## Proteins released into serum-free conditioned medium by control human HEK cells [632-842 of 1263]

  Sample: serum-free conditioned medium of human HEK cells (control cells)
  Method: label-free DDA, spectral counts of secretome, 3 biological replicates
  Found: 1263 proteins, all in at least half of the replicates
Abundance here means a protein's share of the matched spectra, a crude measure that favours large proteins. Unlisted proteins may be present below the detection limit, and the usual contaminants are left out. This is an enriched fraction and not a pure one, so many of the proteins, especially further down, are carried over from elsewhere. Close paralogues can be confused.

gene	abundance (ppm)	found_in	known_location
PCDH9	410	3/3	cell membrane
FBN1	410	3/3	secreted and extracellular space
REXO2	400	3/3	mitochondrion and cytoplasm
SORD	400	3/3	mitochondrion and cell projection
USP5	400	3/3	cytoplasm and stress granule
RUVBL1	400	3/3	nucleus and nucleoplasm
PTBP3/PTBP1	400	3/3	
PLBD2	400	3/3	lysosome
G3BP1	400	3/3	cytoplasm and cytosol
UAP1/UAP1L1	400	3/3	cytoplasm and cytosol
GAA	400	3/3	lysosome
BASP1	400	3/3	cell membrane and cell projection
SAE1	390	3/3	nucleus
MCM6	390	3/3	nucleus and chromosome
TCOF1	390	3/3	nucleus and nucleolus
VASN	390	3/3	membrane and secreted
CDC37	390	3/3	cytoplasm
EFNB1	390	3/3	cell membrane and membrane raft
SERPINB6	390	3/3	cytoplasm
ADA	390	3/3	cell membrane and cell junction
SERPINE2	390	3/3	secreted and extracellular space
VNN1	390	3/3	cell membrane
GRPEL1	390	3/3	mitochondrion
TGFBI	390	3/3	secreted and extracellular space
NIT2	380	3/3	cytoplasm
EIF6	380	3/3	cytoplasm and nucleus
VPS35	380	3/3	cytoplasm and membrane
SPOCK3	380	3/3	secreted and extracellular space
WFDC2	380	3/3	secreted
ADPGK	380	3/3	secreted
PUF60	380	3/3	nucleus
NUTF2	380	3/3	cytoplasm and cytosol
DPY30	380	3/3	nucleus and Golgi
EIF3F	380	3/3	cytoplasm
MELTF	380	3/3	cell membrane
HAT1	380	3/3	nucleus and mitochondrion
ETF1	380	3/3	cytoplasm
FLNC	370	3/3	cytoplasm and membrane
HTRA1	370	3/3	cell membrane and secreted
MATR3	370	3/3	nucleus
GXYLT1	370	3/3	membrane
RAP1BL/RAP1B/RAP1A	360	3/3	cell membrane and cytoplasm
HSPA9	360	3/3	mitochondrion and nucleus
PCDH17	360	3/3	cell membrane
PFDN5	360	3/3	nucleus and cytoplasm
MYL12B/MYL12A/MYL9	360	3/3	
TOP1/TOP1MT	360	3/3	nucleus and nucleolus
PSME1	360	3/3	
MIA3	360	3/3	endoplasmic reticulum
SMPDL3A	360	3/3	secreted
PTMA	360	3/3	nucleus
LRRC4/LRRC4B	350	3/3	membrane and postsynaptic cell membrane
ADAMTS8	350	3/3	secreted and extracellular space
ISOC1	350	3/3	
ARF3/ARF1/ARF5	350	3/3	Golgi and cytoplasm
ADAM17	350	3/3	cell membrane
GTF2I	350	3/3	cytoplasm and nucleus
COPS2	350	3/3	cytoplasm and nucleus
CAT	350	3/3	peroxisome
EEF1D	350	3/3	nucleus
NEU1	340	3/3	lysosome and cell membrane
EIF2S1	340	3/3	cytoplasm and stress granule
WDR77	340	3/3	nucleus and cytoplasm
SEPTIN7/SEPTIN14	340	3/3	cytoplasm and chromosome
MYL6B/MYL6	340	3/3	
CUL4B	340	3/3	cytoplasm and nucleus
RTRAF	340	3/3	nucleus and cytoplasm
HDAC2	340	3/3	nucleus and cytoplasm
CD44	340	3/3	cell membrane and cell projection
TNPO2/TNPO1	340	3/3	cytoplasm and nucleus
H1-10	340	2/3	nucleus and chromosome
PITPNB	340	2/3	Golgi and endoplasmic reticulum
CRYZ	340	3/3	cytoplasm
NAP1L1	340	3/3	nucleus and melanosome
PTPN11	340	3/3	cytoplasm and nucleus
PHGDH	340	3/3	
EIF5	340	3/3	cytoplasm
PCDH7	340	3/3	cell membrane
SERPINH1	340	3/3	endoplasmic reticulum
EMILIN3	340	3/3	secreted and extracellular space
SARS1	340	3/3	cytoplasm and nucleus
COL4A1/COL4A5	330	3/3	secreted and extracellular space
SFRP1	330	3/3	secreted
RPS2	330	3/3	cytoplasm and nucleus
CACNA2D1	330	3/3	membrane and cell membrane
COPA	330	3/3	cytoplasm and Golgi
CSF1	330	3/3	cell membrane and secreted
TKFC	320	2/3	
LRP2	320	3/3	apical cell membrane and endosome lumen
VNN2	320	3/3	cell membrane
SELENOP	320	3/3	secreted
RAC2/RAC3/RAC1	320	3/3	cytoplasm
NPM3	320	3/3	nucleus and nucleolus
BTF3L4	320	3/3	
CYCS	320	3/3	mitochondrion
CBS	320	3/3	cytoplasm and nucleus
NACA/NACA4P	320	3/3	cytoplasm and nucleus
SGCE	320	3/3	cell membrane and sarcolemma
SPAG9	310	3/3	cytoplasm and perinuclear region
THBS1	310	3/3	secreted and cell surface
GPS1	310	3/3	cytoplasm and nucleus
EIF2S3/EIF2S3B	310	3/3	cytoplasm and cytosol
PSMD6	310	3/3	
NIF3L1	310	3/3	cytoplasm and nucleus
IGFBP5	310	3/3	secreted and cytoplasm
LSM2	310	3/3	nucleus
HMBS	310	3/3	cytoplasm and cytosol
U2SURP	310	3/3	nucleus
IARS1	310	3/3	cytoplasm and cytosol
CPNE1	310	3/3	nucleus and cytoplasm
GLB1	310	3/3	lysosome and cytoplasm
CPD	310	3/3	cell membrane
SF3B2	310	3/3	nucleus
NARS1	310	3/3	cytoplasm
FABP5	310	3/3	cytoplasm and nucleus
IMPA1	310	3/3	cytoplasm
PSMC6	310	3/3	cytoplasm and nucleus
MRC2	300	2/3	membrane
FAF1	300	3/3	nucleus
BANF1	300	3/3	nucleus and chromosome
TXLNA	300	3/3	
H1-1	300	3/3	nucleus and chromosome
ITGA4	300	3/3	membrane
PCBD1	300	3/3	cytoplasm and nucleus
GAS1	300	3/3	cell membrane
SVEP1	300	3/3	secreted and nucleus
COL12A1	300	3/3	secreted and extracellular space
PTPRG	300	3/3	membrane
RANGAP1	290	2/3	cytoplasm and nucleus
AGL	290	2/3	cytoplasm
ATP6V1B1/ATP6V1B2	290	3/3	apical cell membrane and basolateral cell membrane
EFNB2	290	3/3	cell membrane and cell junction
RDX	290	3/3	cell membrane and cytoplasm
GNS	280	3/3	lysosome
CUL1	280	3/3	
UGP2	280	3/3	cytoplasm
FTO	280	3/3	nucleus and cytoplasm
CADM4	280	3/3	membrane
ENPP2	280	3/3	secreted
TFG	280	3/3	endoplasmic reticulum
CHSY3	280	3/3	Golgi
SEC23A	280	3/3	cytoplasmic vesicle and copii-coated vesicle membrane
CXCL16	280	3/3	cell membrane and secreted
PSMD3	280	3/3	
SLC38A10	280	3/3	membrane
HHIP	280	3/3	cell membrane and secreted
SUMF2	280	3/3	endoplasmic reticulum
PSMD10	280	3/3	cytoplasm and nucleus
ADGRL1	280	3/3	cell membrane and cell projection
ADH5	280	3/3	cytoplasm
DPYSL2	280	3/3	cytoplasm and cytosol
POLR2H	280	3/3	nucleus and nucleolus
TRAPPC3	280	3/3	Golgi and endoplasmic reticulum
PRKAR2A/PRKAR2B	280	3/3	cytoplasm and cell membrane
TPT1	280	3/3	cytoplasm
HNRNPA1L3/HNRNPA1/HNRNPA1L2	280	3/3	
GSTM2	280	3/3	cytoplasm
ADD1/ADD2	270	3/3	cytoplasm and cytoskeleton
CLSTN2	270	3/3	postsynaptic cell membrane and endoplasmic reticulum
HNRNPA2B1	270	3/3	nucleus and nucleoplasm
FEN1	270	3/3	nucleus and nucleolus
ITGB1	270	2/3	cell membrane and cell projection
CPNE6/CPNE8/CPNE9/…	270	2/3	cytoplasm and cell membrane
TAGLN2	260	3/3	
EIF4A3	260	2/3	nucleus and cytoplasm
H2BC11/H2BC17/H2BC3/…	260	3/3	nucleus and chromosome
DBN1	260	3/3	cytoplasm and cell projection
LTBP3	250	3/3	secreted and extracellular space
HS3ST6/HS3ST4/HS3ST3B1/…	250	3/3	Golgi
RAD21/RAD21L1	250	3/3	nucleus and chromosome
H3-7	250	3/3	nucleus and chromosome
HABP2	250	3/3	secreted
RPL30	250	3/3	cytoplasm
ANXA2P2/ANXA2	250	3/3	secreted and extracellular space
VTA1	250	3/3	cytoplasm and endosome membrane
TMEM132A	250	3/3	Golgi and endoplasmic reticulum
PLS1	250	3/3	cytoplasm and cell projection
FURIN	250	3/3	Golgi and cell membrane
MAN2B1	250	3/3	lysosome
LDLR	250	3/3	cell membrane and membrane
EIF3E	250	3/3	cytoplasm and nucleus
GBE1	250	3/3	
SEC13	250	3/3	cytoplasmic vesicle and copii-coated vesicle membrane
EIF3J	250	3/3	cytoplasm
GSTM3	250	3/3	cytoplasm
SNRPD3	250	3/3	cytoplasm and cytosol
HDGFL2/HDGFL3	240	3/3	nucleus and cytoplasm
NHERF1	240	3/3	cytoplasm and apical cell membrane
NLN	240	3/3	mitochondrion and cytoplasm
PFDN6	240	3/3	
UNC5C	240	3/3	cell membrane and cell surface
SEPTIN2	240	3/3	cytoplasm and cytoskeleton
CRKL	240	3/3	
MCFD2	240	3/3	endoplasmic reticulum and Golgi
TPM3	240	3/3	cytoplasm and cytoskeleton
FKBP9	240	3/3	endoplasmic reticulum
FGFR4	240	3/3	cell membrane and endosome
PPIC	240	3/3	cytoplasm
HACD3	240	3/3	endoplasmic reticulum
ANTXR1	240	3/3	cell membrane and cell projection
GNPTG	240	3/3	secreted and Golgi
S100A13	240	3/3	cytoplasm and secreted
PGLS	240	3/3	cytoplasm
EIF3H	240	3/3	cytoplasm
GLUL	240	3/3	cytoplasm and cytosol
C4A/C4B	240	3/3	secreted and synapse
IDS	240	3/3	lysosome
MPI	240	3/3	cytoplasm
RPA1/TYK2	240	3/3	nucleus and pml body
PDXK	240	3/3	cytoplasm and cytosol
LMAN1	240	3/3	endoplasmic reticulum and Golgi